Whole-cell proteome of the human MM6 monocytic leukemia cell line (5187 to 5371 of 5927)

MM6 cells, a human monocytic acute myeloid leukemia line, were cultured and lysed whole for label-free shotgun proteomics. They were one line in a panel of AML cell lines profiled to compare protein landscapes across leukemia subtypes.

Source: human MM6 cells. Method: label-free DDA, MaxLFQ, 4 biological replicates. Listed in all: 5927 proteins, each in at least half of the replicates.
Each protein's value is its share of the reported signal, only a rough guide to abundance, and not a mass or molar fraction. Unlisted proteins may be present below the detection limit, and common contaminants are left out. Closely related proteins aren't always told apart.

| rank | gene | accession | name | amount (ppm) | found in |
| --- | --- | --- | --- | --- | --- |
| 5187 | PIAS4 | Q8N2W9 | E3 SUMO-protein ligase PIAS4 | 6.3 | 4/4 |
| 5188 | VAMP4 | O75379 | Vesicle-associated membrane protein 4 | 6.3 | 4/4 |
| 5189 | GTF3C6 | Q969F1 | General transcription factor 3C polypeptide 6 | 6.3 | 4/4 |
| 5190 | VPS50 | Q96JG6 | Syndetin | 6.3 | 4/4 |
| 5191 | MAP4K2 | Q12851 | Mitogen-activated protein kinase kinase kinase kinase 2 | 6.3 | 4/4 |
| 5192 | YIF1A | O95070 | Protein YIF1A | 6.2 | 4/4 |
| 5193 | THG1L | Q9NWX6 | Probable tRNA(His) guanylyltransferase | 6.2 | 4/4 |
| 5194 | MRPL21 | Q7Z2W9 | Large ribosomal subunit protein bL21m | 6.2 | 2/4 |
| 5195 | KIF16B | Q96L93 | Kinesin-like protein KIF16B | 6.2 | 4/4 |
| 5196 | APOO | Q9BUR5 | MICOS complex subunit MIC26 | 6.2 | 3/4 |
| 5197 | TBP/TBPL2 | P20226 | TATA-box-binding protein | 6.2 | 3/4 |
| 5198 | NHEJ1 | Q9H9Q4 | Non-homologous end-joining factor 1 | 6.2 | 4/4 |
| 5199 | TESC | Q96BS2 | Calcineurin B homologous protein 3 | 6.2 | 4/4 |
| 5200 | FUT4 | P22083 | Alpha-(1,3)-fucosyltransferase 4 | 6.2 | 4/4 |
| 5201 | TMEM161B | Q8NDZ6 | Transmembrane protein 161B | 6.2 | 3/4 |
| 5202 | EOGT | Q5NDL2 | EGF domain-specific O-linked N-acetylglucosamine transferase | 6.2 | 4/4 |
| 5203 | AMMECR1 | Q9Y4X0 | Nuclear protein AMMECR1 | 6.2 | 4/4 |
| 5204 | MEN1 | O00255 | Menin | 6.2 | 4/4 |
| 5205 | ST3GAL1 | Q11201 | CMP-N-acetylneuraminate-beta-galactosamide-alpha-2,3-sialyltransferase 1 | 6.2 | 4/4 |
| 5206 | XYLB | O75191 | Xylulose kinase | 6.1 | 3/4 |
| 5207 | RAB43 | Q86YS6 | Ras-related protein Rab-43 | 6.1 | 3/4 |
| 5208 | CCDC117 | Q8IWD4 | Coiled-coil domain-containing protein 117 | 6.1 | 4/4 |
| 5209 | RAB33A | Q14088 | Ras-related protein Rab-33A | 6.1 | 4/4 |
| 5210 | TAPT1 | Q6NXT6 | Transmembrane anterior posterior transformation protein 1 homolog | 6.1 | 4/4 |
| 5211 | PHACTR2 | O75167 | Phosphatase and actin regulator 2 | 6.1 | 4/4 |
| 5212 | PKMYT1 | Q99640 | Membrane-associated tyrosine- and threonine-specific cdc2-inhibitory kinase | 6.1 | 4/4 |
| 5213 | BCL10 | O95999 | B-cell lymphoma/leukemia 10 | 6.1 | 4/4 |
| 5214 | NUDT15 | Q9NV35 | Nucleotide triphosphate diphosphatase NUDT15 | 6.1 | 3/4 |
| 5215 | TRAPPC10 | P48553 | Trafficking protein particle complex subunit 10 | 6.1 | 4/4 |
| 5216 | SPRYD7 | Q5W111 | SPRY domain-containing protein 7 | 6.1 | 3/4 |
| 5217 | PRR11 | Q96HE9 | Proline-rich protein 11 | 6.1 | 4/4 |
| 5218 | MED9 | Q9NWA0 | Mediator of RNA polymerase II transcription subunit 9 | 6.1 | 4/4 |
| 5219 | TRADD | Q15628 | Tumor necrosis factor receptor type 1-associated DEATH domain protein | 6.1 | 4/4 |
| 5220 | REEP3 | Q6NUK4 | Receptor expression-enhancing protein 3 | 6.1 | 4/4 |
| 5221 | TP53BP2 | Q13625 | Apoptosis-stimulating of p53 protein 2 | 6 | 4/4 |
| 5222 | ATP1A3 | P13637 | Sodium/potassium-transporting ATPase subunit alpha-3 | 6 | 3/4 |
| 5223 | MIB1 | Q86YT6 | E3 ubiquitin-protein ligase MIB1 | 6 | 4/4 |
| 5224 | EEPD1 | Q7L9B9 | Endonuclease/exonuclease/phosphatase family domain-containing protein 1 | 6 | 3/4 |
| 5225 | SLC7A2 | P52569 | Cationic amino acid transporter 2 | 6 | 3/4 |
| 5226 | ZFC3H1 | O60293 | Zinc finger C3H1 domain-containing protein | 6 | 4/4 |
| 5227 | SHCBP1 | Q8NEM2 | SHC SH2 domain-binding protein 1 | 6 | 4/4 |
| 5228 | SLC35E1 | Q96K37 | Solute carrier family 35 member E1 | 6 | 4/4 |
| 5229 | RNF138 | Q8WVD3 | E3 ubiquitin-protein ligase RNF138 | 6 | 4/4 |
| 5230 | CNOT6L | Q96LI5 | CCR4-NOT transcription complex subunit 6-like | 6 | 4/4 |
| 5231 | FBXO3 | Q9UK99 | F-box only protein 3 | 5.9 | 3/4 |
| 5232 | RAD54L2 | Q9Y4B4 | Helicase ARIP4 | 5.9 | 4/4 |
| 5233 | TRNAU1AP | Q9NX07 | tRNA selenocysteine 1-associated protein 1 | 5.9 | 4/4 |
| 5234 | MTNAP1 | Q9BSJ5 | Mitochondrial nucleoid-associated protein 1 | 5.9 | 2/4 |
| 5235 | CRELD1 | Q96HD1 | Protein disulfide isomerase CRELD1 | 5.9 | 3/4 |
| 5236 | SLC30A7 | Q8NEW0 | Zinc transporter 7 | 5.9 | 4/4 |
| 5237 | AIDA | Q96BJ3 | Axin interactor, dorsalization-associated protein | 5.9 | 4/4 |
| 5238 | RETREG3 | Q86VR2 | Reticulophagy regulator 3 | 5.9 | 3/4 |
| 5239 | APOL2 | Q9BQE5 | Apolipoprotein L2 | 5.9 | 4/4 |
| 5240 | R3HCC1 | Q9Y3T6 | R3H and coiled-coil domain-containing protein 1 | 5.9 | 4/4 |
| 5241 | FIGNL1 | Q6PIW4 | Fidgetin-like protein 1 | 5.9 | 4/4 |
| 5242 | DOK2 | O60496 | Docking protein 2 | 5.9 | 4/4 |
| 5243 | ARHGAP19 | Q14CB8 | Rho GTPase-activating protein 19 | 5.9 | 4/4 |
| 5244 | CORO2A | Q92828 | Coronin-2A | 5.9 | 4/4 |
| 5245 | C1orf174 | Q8IYL3 | UPF0688 protein C1orf174 | 5.9 | 3/4 |
| 5246 | NOMO1 | Q15155 | BOS complex subunit NOMO1 | 5.9 | 3/4 |
| 5247 | INPP4A | Q96PE3 | Inositol polyphosphate-4-phosphatase type I A | 5.9 | 4/4 |
| 5248 | OTULINL | Q9NUU6 | Inactive ubiquitin thioesterase OTULINL | 5.8 | 4/4 |
| 5249 | SLC25A46 | Q96AG3 | Mitochondrial outer membrane protein SLC25A46 | 5.8 | 4/4 |
| 5250 | ACP3 | P15309 | Prostatic acid phosphatase | 5.8 | 4/4 |
| 5251 | ADARB1 | P78563 | Double-stranded RNA-specific editase 1 | 5.8 | 3/4 |
| 5252 | COMMD7 | Q86VX2 | COMM domain-containing protein 7 | 5.8 | 4/4 |
| 5253 | SIRT5 | Q9NXA8 | NAD-dependent protein deacylase sirtuin-5, mitochondrial | 5.8 | 4/4 |
| 5254 | SETD7 | Q8WTS6 | Histone-lysine N-methyltransferase SETD7 | 5.8 | 4/4 |
| 5255 | USP20 | Q9Y2K6 | Ubiquitin carboxyl-terminal hydrolase 20 | 5.8 | 3/4 |
| 5256 | MAP3K4 | Q9Y6R4 | Mitogen-activated protein kinase kinase kinase 4 | 5.8 | 4/4 |
| 5257 | ARHGAP11A | Q6P4F7 | Rho GTPase-activating protein 11A | 5.8 | 4/4 |
| 5258 | FCF1 | Q9Y324 | rRNA-processing protein FCF1 homolog | 5.8 | 4/4 |
| 5259 | NHERF2 | Q15599 | Na(+)/H(+) exchange regulatory cofactor NHE-RF2 | 5.8 | 4/4 |
| 5260 | STAP1 | Q9ULZ2 | Signal-transducing adaptor protein 1 | 5.8 | 3/4 |
| 5261 | VHL | P40337 | von Hippel-Lindau disease tumor suppressor | 5.8 | 3/4 |
| 5262 | MBOAT2 | Q6ZWT7 | Membrane-bound glycerophospholipid O-acyltransferase 2 | 5.8 | 4/4 |
| 5263 | POLR2K | P53803 | DNA-directed RNA polymerases I, II, and III subunit RPABC4 | 5.8 | 3/4 |
| 5264 | ATAD5 | Q96QE3 | ATPase family AAA domain-containing protein 5 | 5.8 | 3/4 |
| 5265 | ELP5 | Q8TE02 | Elongator complex protein 5 | 5.8 | 4/4 |
| 5266 | GGT1 | P19440 | Glutathione hydrolase 1 proenzyme | 5.8 | 3/4 |
| 5267 | PCBD2 | Q9H0N5 | Pterin-4-alpha-carbinolamine dehydratase 2 | 5.8 | 4/4 |
| 5268 | SLC38A2 | Q96QD8 | Sodium-coupled neutral amino acid symporter 2 | 5.7 | 3/4 |
| 5269 | RABAC1 | Q9UI14 | Prenylated Rab acceptor protein 1 | 5.7 | 3/4 |
| 5270 | FYTTD1 | Q96QD9 | UAP56-interacting factor | 5.7 | 3/4 |
| 5271 | TMEM87B | Q96K49 | Transmembrane protein 87B | 5.7 | 4/4 |
| 5272 | HAUS7 | Q99871 | HAUS augmin-like complex subunit 7 | 5.7 | 2/4 |
| 5273 | GTPBP6 | O43824 | Putative GTP-binding protein 6 | 5.7 | 4/4 |
| 5274 | OCRL | Q01968 | Inositol polyphosphate 5-phosphatase OCRL | 5.7 | 4/4 |
| 5275 | LENG8 | Q96PV6 | Leukocyte receptor cluster member 8 | 5.7 | 3/4 |
| 5276 | SIK3 | Q9Y2K2 | Serine/threonine-protein kinase SIK3 | 5.7 | 4/4 |
| 5277 | PPP2CB | P62714 | Serine/threonine-protein phosphatase 2A catalytic subunit beta isoform | 5.7 | 4/4 |
| 5278 | CAMKK2 | Q96RR4 | Calcium/calmodulin-dependent protein kinase kinase 2 | 5.7 | 3/4 |
| 5279 | PPOX | P50336 | Protoporphyrinogen oxidase | 5.7 | 4/4 |
| 5280 | FAM241A | Q8N8J7 | Uncharacterized protein FAM241A | 5.7 | 4/4 |
| 5281 | NLRX1 | Q86UT6 | NLR family member X1 | 5.7 | 4/4 |
| 5282 | LRRC20 | Q8TCA0 | Leucine-rich repeat-containing protein 20 | 5.7 | 4/4 |
| 5283 | RC3H1 | Q5TC82 | Roquin-1 | 5.7 | 3/4 |
| 5284 | IL1RN | P18510 | Interleukin-1 receptor antagonist protein | 5.6 | 4/4 |
| 5285 | NRF1 | Q16656 | Nuclear respiratory factor 1 | 5.6 | 3/4 |
| 5286 | TARS3 | A2RTX5 | Threonine--tRNA ligase 2, cytoplasmic | 5.6 | 4/4 |
| 5287 | UBR3 | Q6ZT12 | E3 ubiquitin-protein ligase UBR3 | 5.6 | 2/4 |
| 5288 | USP1 | O94782 | Ubiquitin carboxyl-terminal hydrolase 1 | 5.6 | 3/4 |
| 5289 | SLC1A3 | P43003 | Excitatory amino acid transporter 1 | 5.6 | 4/4 |
| 5290 | POFUT2 | Q9Y2G5 | GDP-fucose protein O-fucosyltransferase 2 | 5.6 | 4/4 |
| 5291 | SRXN1 | Q9BYN0 | Sulfiredoxin-1 | 5.6 | 4/4 |
| 5292 | STK38L | Q9Y2H1 | Serine/threonine-protein kinase 38-like | 5.6 | 4/4 |
| 5293 | GNAI1 | P63096 | Guanine nucleotide-binding protein G(i) subunit alpha-1 | 5.6 | 4/4 |
| 5294 | GLT8D1 | Q68CQ7 | Glycosyltransferase 8 domain-containing protein 1 | 5.6 | 4/4 |
| 5295 | WEE1 | P30291 | Wee1-like protein kinase | 5.6 | 4/4 |
| 5296 | FUT7 | Q11130 | Alpha-(1,3)-fucosyltransferase 7 | 5.6 | 4/4 |
| 5297 | CPQ | Q9Y646 | Carboxypeptidase Q | 5.6 | 4/4 |
| 5298 | DUSP11 | O75319 | RNA/RNP complex-1-interacting phosphatase | 5.6 | 3/4 |
| 5299 | MCRS1 | Q96EZ8 | Microspherule protein 1 | 5.5 | 4/4 |
| 5300 | GTSE1 | Q9NYZ3 | G2 and S phase-expressed protein 1 | 5.5 | 3/4 |
| 5301 | CHST11 | Q9NPF2 | Carbohydrate sulfotransferase 11 | 5.5 | 3/4 |
| 5302 | ZFAND5 | O76080 | AN1-type zinc finger protein 5 | 5.5 | 3/4 |
| 5303 | COX18 | Q8N8Q8 | Cytochrome c oxidase assembly protein COX18, mitochondrial | 5.5 | 3/4 |
| 5304 | UBE2F | Q969M7 | NEDD8-conjugating enzyme UBE2F | 5.5 | 4/4 |
| 5305 | AP1S1 | P61966 | AP-1 complex subunit sigma-1A | 5.5 | 4/4 |
| 5306 | TAB2 | Q9NYJ8 | TGF-beta-activated kinase 1 and MAP3K7-binding protein 2 | 5.5 | 4/4 |
| 5307 | TRIM38 | O00635 | E3 ubiquitin-protein ligase TRIM38 | 5.5 | 4/4 |
| 5308 | DHX40 | Q8IX18 | Probable ATP-dependent RNA helicase DHX40 | 5.5 | 3/4 |
| 5309 | COG8 | Q96MW5 | Conserved oligomeric Golgi complex subunit 8 | 5.5 | 4/4 |
| 5310 | MAD2L1BP | Q15013 | MAD2L1-binding protein | 5.5 | 4/4 |
| 5311 | FAM133B/FAM133A | Q5BKY9 | Protein FAM133B | 5.5 | 4/4 |
| 5312 | CDC7 | O00311 | Cell division cycle 7-related protein kinase | 5.5 | 3/4 |
| 5313 | LYRM4 | Q9HD34 | LYR motif-containing protein 4 | 5.5 | 4/4 |
| 5314 | CINP | Q9BW66 | Cyclin-dependent kinase 2-interacting protein | 5.5 | 3/4 |
| 5315 | ZNF503 | Q96F45 | Zinc finger protein 503 | 5.5 | 4/4 |
| 5316 | INPP1 | P49441 | Inositol polyphosphate 1-phosphatase | 5.5 | 3/4 |
| 5317 | FN3K | Q9H479 | Fructosamine-3-kinase | 5.5 | 2/4 |
| 5318 | CKAP2L | Q8IYA6 | Cytoskeleton-associated protein 2-like | 5.5 | 3/4 |
| 5319 | APBA2 | Q99767 | Amyloid-beta A4 precursor protein-binding family A member 2 | 5.5 | 4/4 |
| 5320 | DNAAF2 | Q9NVR5 | Protein kintoun | 5.4 | 4/4 |
| 5321 | SLC12A9 | Q9BXP2 | Solute carrier family 12 member 9 | 5.4 | 3/4 |
| 5322 | TUBA8 | Q9NY65 | Tubulin alpha-8 chain | 5.4 | 2/4 |
| 5323 | ANKRD13D | Q6ZTN6 | Ankyrin repeat domain-containing protein 13D | 5.4 | 3/4 |
| 5324 | FAM111A | Q96PZ2 | Serine protease FAM111A | 5.4 | 4/4 |
| 5325 | HERC5 | Q9UII4 | E3 ISG15--protein ligase HERC5 | 5.4 | 3/4 |
| 5326 | PPP1R13B | Q96KQ4 | Apoptosis-stimulating of p53 protein 1 | 5.4 | 3/4 |
| 5327 | LSM5 | Q9Y4Y9 | U6 snRNA-associated Sm-like protein LSm5 | 5.4 | 3/4 |
| 5328 | CEP76 | Q8TAP6 | Centrosomal protein of 76 kDa | 5.4 | 4/4 |
| 5329 | IQCB1 | Q15051 | IQ calmodulin-binding motif-containing protein 1 | 5.4 | 4/4 |
| 5330 | CENPH | Q9H3R5 | Centromere protein H | 5.4 | 4/4 |
| 5331 | COX20 | Q5RI15 | Cytochrome c oxidase assembly protein COX20, mitochondrial | 5.4 | 3/4 |
| 5332 | TTC28 | Q96AY4 | Tetratricopeptide repeat protein 28 | 5.4 | 4/4 |
| 5333 | CTU2 | Q2VPK5 | Cytoplasmic tRNA 2-thiolation protein 2 | 5.4 | 4/4 |
| 5334 | RAB3C | Q96E17 | Ras-related protein Rab-3C | 5.4 | 3/4 |
| 5335 | PRDM10 | Q9NQV6 | PR domain zinc finger protein 10 | 5.4 | 3/4 |
| 5336 | SORL1 | Q92673 | Sortilin-related receptor | 5.3 | 4/4 |
| 5337 | RNF170 | Q96K19 | E3 ubiquitin-protein ligase RNF170 | 5.3 | 4/4 |
| 5338 | RNF220 | Q5VTB9 | E3 ubiquitin-protein ligase RNF220 | 5.3 | 4/4 |
| 5339 | C12orf57 | Q99622 | Protein C10 | 5.3 | 4/4 |
| 5340 | STK17B | O94768 | Serine/threonine-protein kinase 17B | 5.3 | 3/4 |
| 5341 | RHOBTB3 | O94955 | Rho-related BTB domain-containing protein 3 | 5.3 | 4/4 |
| 5342 | MAPK9 | P45984 | Mitogen-activated protein kinase 9 | 5.3 | 4/4 |
| 5343 | MPP7 | Q5T2T1 | MAGUK p55 subfamily member 7 | 5.3 | 4/4 |
| 5344 | SINHCAF | Q9NP50 | SIN3-HDAC complex-associated factor | 5.3 | 4/4 |
| 5345 | FBXO45 | P0C2W1 | F-box/SPRY domain-containing protein 1 | 5.2 | 4/4 |
| 5346 | MSL1 | Q68DK7 | Male-specific lethal 1 homolog | 5.2 | 4/4 |
| 5347 | ASXL2 | Q76L83 | Putative Polycomb group protein ASXL2 | 5.2 | 4/4 |
| 5348 | ACAP1 | Q15027 | Arf-GAP with coiled-coil, ANK repeat and PH domain-containing protein 1 | 5.2 | 4/4 |
| 5349 | PTPRF | P10586 | Receptor-type tyrosine-protein phosphatase F | 5.2 | 3/4 |
| 5350 | NAAA | Q02083 | N-acylethanolamine-hydrolyzing acid amidase | 5.2 | 3/4 |
| 5351 | RNF169 | Q8NCN4 | E3 ubiquitin-protein ligase RNF169 | 5.2 | 4/4 |
| 5352 | KCTD5 | Q9NXV2 | BTB/POZ domain-containing protein KCTD5 | 5.2 | 4/4 |
| 5353 | ERI3 | O43414 | ERI1 exoribonuclease 3 | 5.2 | 4/4 |
| 5354 | FBXO5 | Q9UKT4 | F-box only protein 5 | 5.2 | 4/4 |
| 5355 | CASP6 | P55212 | Caspase-6 | 5.2 | 4/4 |
| 5356 | MUL1 | Q969V5 | Mitochondrial ubiquitin ligase activator of NFKB 1 | 5.2 | 4/4 |
| 5357 | BRD9 | Q9H8M2 | Bromodomain-containing protein 9 | 5.2 | 4/4 |
| 5358 | ULBP3 | Q9BZM4 | UL16-binding protein 3 | 5.2 | 4/4 |
| 5359 | BCL7A | Q4VC05 | B-cell CLL/lymphoma 7 protein family member A | 5.2 | 2/4 |
| 5360 | KAT5 | Q92993 | Histone acetyltransferase KAT5 | 5.2 | 4/4 |
| 5361 | C15orf40 | Q8WUR7 | UPF0235 protein C15orf40 | 5.2 | 4/4 |
| 5362 | BPGM | P07738 | Bisphosphoglycerate mutase | 5.2 | 3/4 |
| 5363 | RNF31 | Q96EP0 | E3 ubiquitin-protein ligase RNF31 | 5.2 | 4/4 |
| 5364 | FYB1 | O15117 | FYN-binding protein 1 | 5.2 | 3/4 |
| 5365 | MAP1LC3B/MAP1LC3B2 | Q9GZQ8 | Microtubule-associated protein 1 light chain 3 beta | 5.2 | 4/4 |
| 5366 | CAMSAP2 | Q08AD1 | Calmodulin-regulated spectrin-associated protein 2 | 5.1 | 4/4 |
| 5367 | VPS37B | Q9H9H4 | Vacuolar protein sorting-associated protein 37B | 5.1 | 4/4 |
| 5368 | RFLNB | Q8N5W9 | Refilin-B | 5.1 | 3/4 |
| 5369 | SPRYD3 | Q8NCJ5 | SPRY domain-containing protein 3 | 5.1 | 3/4 |
| 5370 | C15orf39 | Q6ZRI6 | Uncharacterized protein C15orf39 | 5.1 | 4/4 |
| 5371 | SLFN13 | Q68D06 | Schlafen family member 13 | 5.1 | 3/4 |